# GLYMA_11G102100, Alanine--tRNA ligase, Glycine max [A0A368UK73]

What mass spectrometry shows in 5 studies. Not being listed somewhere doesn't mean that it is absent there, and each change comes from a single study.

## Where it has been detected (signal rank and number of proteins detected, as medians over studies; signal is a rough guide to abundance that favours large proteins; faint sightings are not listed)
  root [rank 410 of 5500 (1 study)]
  radicle [rank 460 of 3100 (1 study)]
  leaf [rank 620 of 4500 (2 studies, 530 to 710)]
  tofu [rank 590 of 1300 (1 study)]
  miso (microbial community with Glycine max) [rank 800 of 1200 (1 study)]